== Danio rerio CCR4-NOT transcription complex subunit 9 (cnot9) [Q6NWL4] ==

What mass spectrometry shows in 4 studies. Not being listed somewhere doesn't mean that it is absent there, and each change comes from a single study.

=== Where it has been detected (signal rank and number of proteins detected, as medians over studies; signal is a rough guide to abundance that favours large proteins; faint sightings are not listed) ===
larva  no. 3300 of 6000 (1 study)
sperm  no. 3200 of 4700 (1 study)
PAC2 cells  no. 3700 of 6400 (1 study)
larval trunk  no. 3800 of 5700 (1 study)